## csnk1a1 Casein kinase I isoform alpha, Danio rerio

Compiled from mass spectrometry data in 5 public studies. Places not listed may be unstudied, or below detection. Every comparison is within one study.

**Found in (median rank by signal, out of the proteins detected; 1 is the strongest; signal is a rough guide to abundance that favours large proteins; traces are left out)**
* PAC2 cells | no. 1100 of 6400 (1 study)
* atrium | no. 1600 of 5300 (1 study)
* ventricle | no. 1800 of 5000 (1 study)
* sperm | no. 1800 of 4700 (1 study)
* larval trunk | no. 2300 of 5700 (1 study)
* liver | no. 2500 of 5200 (1 study)